Uncharacterized protein YIL067C (YIL067C), Saccharomyces cerevisiae

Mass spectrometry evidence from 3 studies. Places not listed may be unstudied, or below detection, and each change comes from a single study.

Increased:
  vps1 deletion vs wild type, in vacuoles isolated from Saccharomyces cerevisiae cells: 3.4-fold (n=3)

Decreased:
  nitrogen limitation (C/N 50) vs carbon limitation, in Saccharomyces cerevisiae chemostat cultures at dilution rate 0.2 per hour: 1.3-fold (n=2)

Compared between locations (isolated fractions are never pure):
  Elo3-isolated ER membranes vs whole cell lysate, in Saccharomyces cerevisiae cells expressing Elo3 bait grown in SCD complete medium: 14-fold higher (n=3)
  Rtn1-isolated ER membranes vs whole cell lysate, in Saccharomyces cerevisiae cells expressing Rtn1 bait grown in SCD complete medium: 12-fold higher (n=3)